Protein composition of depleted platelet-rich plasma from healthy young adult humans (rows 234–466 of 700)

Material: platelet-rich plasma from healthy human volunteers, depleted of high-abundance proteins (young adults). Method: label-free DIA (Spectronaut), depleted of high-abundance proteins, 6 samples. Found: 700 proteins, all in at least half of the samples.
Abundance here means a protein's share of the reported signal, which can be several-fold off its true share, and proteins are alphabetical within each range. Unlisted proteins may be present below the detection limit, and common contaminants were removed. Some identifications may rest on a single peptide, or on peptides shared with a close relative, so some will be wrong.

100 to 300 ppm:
Zinc finger protein basonuclin-2 (BNC2); Coronin-1A (CORO1A); Coagulation factor XIII B chain (F13B); Hemoglobin subunit gamma-1 (HBG1); Immunoglobulin heavy variable 1-3 (IGHV1-3); Immunoglobulin heavy variable 2-5 (IGHV2-5); Immunoglobulin heavy variable 4-28 (IGHV4-28); Immunoglobulin heavy variable 5-10-1 (IGHV5-10-1); Immunoglobulin kappa variable 1-17 (IGKV1-17); Immunoglobulin lambda variable 2-18 (IGLV2-18); Scaffold protein ILK (ILK); Ras-related protein Rab-11A (RAB11A); Superoxide dismutase [Cu-Zn] (SOD1); Thioredoxin (TXN).

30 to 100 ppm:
Costars family protein ABRACL (ABRACL); Angiotensin-converting enzyme (ACE); Actin-related protein 2 (ACTR2); Adiponectin (ADIPOQ); Fructose-bisphosphate aldolase B (ALDOB); Fructose-bisphosphate aldolase C (ALDOC); Rho GDP-dissociation inhibitor 1 (ARHGDIA); Actin-related protein 2/3 complex subunit 2 (ARPC2); Actin-related protein 2/3 complex subunit 4 (ARPC4); Actin-related protein 2/3 complex subunit 5 (ARPC5); Beta-2-microglobulin (B2M); Bridging integrator 2 (BIN2); Calpain-1 catalytic subunit (CAPN1); Calpain small subunit 1 (CAPNS1); F-actin-capping protein subunit alpha-1 (CAPZA1); F-actin-capping protein subunit beta (CAPZB); Monocyte differentiation antigen CD14 (CD14); SLAM family member 5 (CD84); Cadherin-13 (CDH13); Cadherin-5 (CDH5); Cholesteryl ester transfer protein (CETP); Complement factor H-related protein 1 (CFHR1); Complement factor H-related protein 4 (CFHR4); Properdin (CFP); Calponin-2 (CNN2); Collectin-11 (COLEC11); Cartilage oligomeric matrix protein (COMP).
Coronin-1C (CORO1C); Coactosin-like protein (COTL1); Carboxypeptidase B2 (CPB2); Cysteine-rich secretory protein 3 (CRISP3); Cartilage acidic protein 1 (CRTAC1); Cysteine and glycine-rich protein 1 (CSRP1); Di-N-acetylchitobiase (CTBS); Src substrate cortactin (CTTN); Dopamine beta-hydroxylase (DBH); EGF-containing fibulin-like extracellular matrix protein 1 (EFEMP1); Coagulation factor VII (F7); IgGFc-binding protein (FCGBP); Peptidyl-prolyl cis-trans isomerase FKBP1A (FKBP1A); Rab GDP dissociation inhibitor alpha (GDI1); Rab GDP dissociation inhibitor beta (GDI2); Platelet glycoprotein Ib beta chain (GP1BB); Platelet glycoprotein V (GP5); Platelet glycoprotein VI (GP6); Glucose-6-phosphate isomerase (GPI); Glutathione peroxidase 1 (GPX1); Histone H4 (H4C1); Hemoglobin subunit epsilon (HBE1); HLA class I histocompatibility antigen, A alpha chain (HLA-A); Heat shock protein HSP 90-alpha (HSP90AA1); Endoplasmin (HSP90B1); Heat shock protein beta-1 (HSPB1); Intercellular adhesion molecule 2 (ICAM2).
Immunoglobulin heavy variable 1-18 (IGHV1-18); Immunoglobulin heavy variable 1-46 (IGHV1-46); Immunoglobulin heavy variable 1-69 (IGHV1-69); Immunoglobulin heavy variable 1-8 (IGHV1-8); Immunoglobulin heavy variable 2-26 (IGHV2-26); Immunoglobulin heavy variable 3-15 (IGHV3-15); Immunoglobulin heavy variable 3-64 (IGHV3-64); Immunoglobulin heavy variable 3-9 (IGHV3-9/IGHV3-43D); Immunoglobulin heavy variable 4-4 (IGHV4-4); Immunoglobulin kappa joining 1 (IGKJ1); Immunoglobulin kappa variable 1-16 (IGKV1-16); Immunoglobulin kappa variable 1-27 (IGKV1-27); Immunoglobulin kappa variable 1-39 (IGKV1-39/IGKV1D-39); Immunoglobulin kappa variable 2-28 (IGKV2-28/IGKV2D-28); Immunoglobulin lambda-like polypeptide 1 (IGLL1); Immunoglobulin lambda variable 1-40 (IGLV1-40); Immunoglobulin lambda variable 2-23 (IGLV2-23); Immunoglobulin lambda variable 3-10 (IGLV3-10); Immunoglobulin lambda variable 3-19 (IGLV3-19); Immunoglobulin lambda variable 3-9 (IGLV3-9); Immunoglobulin lambda variable 5-45 (IGLV5-45); Immunoglobulin lambda variable 6-57 (IGLV6-57); Interleukin-1 receptor accessory protein (IL1RAP); Interleukin-1 receptor-like 1 (IL1RL1); Integrin alpha-IIb (ITGA2B); Plastin-2 (LCP1); Galectin-related protein (LGALSL).
Apolipoprotein(a) (LPA); Lymphatic vessel endothelial hyaluronic acid receptor 1 (LYVE1); Mannosyl-oligosaccharide 1,2-alpha-mannosidase IA (MAN1A1); Multimerin-1 (MMRN1); Multimerin-2 (MMRN2); Nucleosome assembly protein 1-like 1 (NAP1L1); Protein disulfide-isomerase (P4HB); Parkinson disease protein 7 (PARK7); Prenylcysteine oxidase 1 (PCYOX1); Phosphoglycerate mutase 1 (PGAM1); Phosphoglucomutase-1 (PGM1); Peptidase inhibitor 16 (PI16); Polymeric immunoglobulin receptor (PIGR); Pyruvate kinase PKM (PKM); Phospholipid transfer protein (PLTP); Purine nucleoside phosphorylase (PNP); Serum paraoxonase/lactonase 3 (PON3); Platelet basic protein (PPBP); Glucosidase 2 subunit beta (PRKCSH); Receptor-type tyrosine-protein phosphatase eta (PTPRJ); Poliovirus receptor (PVR); Pregnancy zone protein (PZP); Ras-related protein Rab-1B (RAB1B); Ras-related protein Rab-27B (RAB27B); Ras-related protein Rab-7a (RAB7A); Ras-related C3 botulinum toxin substrate 2 (RAC2); GTP-binding nuclear protein Ran (RAN).
Rho-related GTP-binding protein RhoC (RHOC); Ras suppressor protein 1 (RSU1); Protein S100-A6 (S100A6); Protein S100-A9 (S100A9); Serum amyloid A-1 protein (SAA1); Serum amyloid A-2 protein (SAA2); Plasma serine protease inhibitor (SERPINA5); Leukocyte elastase inhibitor (SERPINB1); Serpin B6 (SERPINB6); Sex hormone-binding globulin (SHBG); Secreted phosphoprotein 24 (SPP2); Serglycin (SRGN); Small ubiquitin-related modifier 3 (SUMO3/SUMO2/SUMO4); Transaldolase (TALDO1); Transferrin receptor protein 1 (TFRC); Tropomodulin-3 (TMOD3); Trem-like transcript 1 protein (TREML1); Tubulin alpha chain-like 3 (TUBAL3); Thioredoxin-like protein 1 (TXNL1); Vasorin (VASN); Vasodilator-stimulated phosphoprotein (VASP); Pantetheinase (VNN1); von Willebrand factor (VWF); 14-3-3 protein gamma (YWHAG); 14-3-3 protein eta (YWHAH).

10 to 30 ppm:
Target of Nesh-SH3 (ABI3BP); Actin-related protein 3 (ACTR3); Polyunsaturated fatty acid lipoxygenase ALOX12 (ALOX12); Aminopeptidase N (ANPEP); Adipocyte plasma membrane-associated protein (APMAP); Adenine phosphoribosyltransferase (APRT); Rho GTPase-activating protein 1 (ARHGAP1); Actin-related protein 2/3 complex subunit 3 (ARPC3); Cathelicidin antimicrobial peptide (CAMP); F-actin-capping protein subunit alpha-2 (CAPZA2); T-complex protein 1 subunit beta (CCT2); Complement factor D (CFD); Collectin-10 (COLEC10); Crk-like protein (CRKL); C-reactive protein (CRP); Macrophage colony-stimulating factor 1 receptor (CSF1R); Protein CutA (CUTA); Drebrin-like protein (DBNL); D-dopachrome decarboxylase (DDT); Destrin (DSTN); Elongation factor 1-alpha 1 (EEF1A1/EEF1A1P5); EH domain-containing protein 3 (EHD3); Eukaryotic translation initiation factor 5A-1 (EIF5A); Endoplasmic reticulum resident protein 29 (ERP29); Low affinity immunoglobulin gamma Fc region receptor III-A (FCGR3A); Ferritin light chain (FTL); Plasma alpha-L-fucosidase (FUCA2); FYN-binding protein 1 (FYB1); Glucose-6-phosphate 1-dehydrogenase (G6PD).
Gamma-glutamyl hydrolase (GGH); Glia maturation factor gamma (GMFG); Growth factor receptor-bound protein 2 (GRB2); Glutathione S-transferase P (GSTP1); Histone H2B type 1-K (H2BC12/H2BC11/H2BC17/…); Heat shock 70 kDa protein 4 (HSPA4); ICOS ligand (ICOSLG); Insulin-like growth factor-binding protein 4 (IGFBP4); Immunoglobulin heavy variable 1-2 (IGHV1-2); Immunoglobulin heavy variable 1-24 (IGHV1-24); Probable non-functional immunoglobulin heavy variable 3-35 (IGHV3-35); Immunoglobulin kappa variable 1-8 (IGKV1-8/IGKV1-9); Immunoglobulin kappa variable 6D-21 (IGKV6D-21); Inhibin beta C chain (INHBC); Integrin beta-3 (ITGB3); Uncharacterized protein KIAA1958 (KIAA1958); Lysosome-associated membrane glycoprotein 2 (LAMP2); LIM and SH3 domain protein 1 (LASP1); Lipopolysaccharide-binding protein (LBP); L-lactate dehydrogenase B chain (LDHB); Latent-transforming growth factor beta-binding protein 1 (LTBP1); Mitogen-activated protein kinase 14 (MAPK14); Microtubule-associated protein RP/EB family member 1 (MAPRE1); Microtubule-associated protein RP/EB family member 2 (MAPRE2); Cell surface glycoprotein MUC18 (MCAM); 72 kDa type IV collagenase (MMP2); Neural cell adhesion molecule 1 (NCAM1); Nidogen-1 (NID1); Neuropilin-1 (NRP1).
Nuclear transport factor 2 (NUTF2); Noelin (OLFM1); Protein disulfide-isomerase A4 (PDIA4); Xaa-Pro dipeptidase (PEPD); Phosphopentomutase (PGM2); Phosphatidylinositol 5-phosphate 4-kinase type-2 alpha (PIP4K2A); Plexin domain-containing protein 2 (PLXDC2); Endothelial protein C receptor (PROCR); Proteasome subunit alpha type-2 (PSMA2); Prostaglandin E synthase 3 (PTGES3); Tyrosine-protein phosphatase non-receptor type 6 (PTPN6); Ras-related protein Rab-14 (RAB14); Regulator of G-protein signaling 10 (RGS10); Small COPII coat GTPase SAR1A (SAR1A); Adapter SH3BGRL (SH3BGRL); Amino acid transporter heavy chain SLC3A2 (SLC3A2); Hsc70-interacting protein (ST13/ST13P4); Syntaxin-7 (STX7); Transketolase (TKT); Tenascin-X (TNXB); Translationally-controlled tumor protein (TPT1); Tubulin alpha-3C chain (TUBA3C/TUBA3D); Ubiquitin-like modifier-activating enzyme 1 (UBA1); Ubiquitin-associated and SH3 domain-containing protein B (UBASH3B); Ubiquitin-conjugating enzyme E2 L3 (UBE2L3); Ubiquitin-conjugating enzyme E2 variant 2 (UBE2V2); Vascular cell adhesion protein 1 (VCAM1); Transitional endoplasmic reticulum ATPase (VCP).